Title: PP_2669 Outer membrane protein, Pseudomonas putida [Q88JI0]

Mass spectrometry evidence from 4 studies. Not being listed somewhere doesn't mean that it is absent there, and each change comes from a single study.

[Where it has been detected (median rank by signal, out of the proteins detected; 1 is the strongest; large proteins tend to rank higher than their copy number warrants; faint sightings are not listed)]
  cultured cells [rank 1300 of 2300 (2 studies, 940 to 1700)]

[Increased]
  1 g/L isoprenol vs glucose, in Pseudomonas putida KT2440 wild-type cells carrying plasmid pTE518: quantified only in 1 g/L isoprenol (n=2)
  2 g/L isoprenol vs glucose, in Pseudomonas putida KT2440 wild-type cells carrying plasmid pTE518: quantified only in 2 g/L isoprenol (n=2)
  1 g/L isoprenol vs no isoprenol, in Pseudomonas putida KT2440 carrying an empty vector: quantified only in 1 g/L isoprenol (n=4)
  50 uM PQQ vs DMSO, start-phase culture, in Pseudomonas putida KT2440 cells: 1.5x (n=4)

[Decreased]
  isoprenol vs no isoprenol, in Pseudomonas putida KT2440 strain HGL0496 cultured in M9 glucose medium: quantified only in 0496 no isoprenol (n=3)
  isoprenol vs no isoprenol, in Pseudomonas putida KT2440 strain HGL0640 cultured in M9 glucose medium: 3.6x (n=3)